Title: ERAP1, Aminopeptidase in Canis lupus

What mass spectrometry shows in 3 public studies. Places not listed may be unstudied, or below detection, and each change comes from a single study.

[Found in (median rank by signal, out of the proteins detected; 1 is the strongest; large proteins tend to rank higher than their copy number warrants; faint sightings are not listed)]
mammary tumor  rank 650 of 2000 (1 study)
endothelial colony-forming cells  rank 3300 of 7200 (1 study)

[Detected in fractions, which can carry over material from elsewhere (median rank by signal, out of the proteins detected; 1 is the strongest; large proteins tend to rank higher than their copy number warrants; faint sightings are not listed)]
duodenum, mucus  rank 690 of 3300 (1 study)
jejunum, mucus  rank 720 of 3500 (1 study)
ileum, mucus  rank 690 of 3100 (1 study)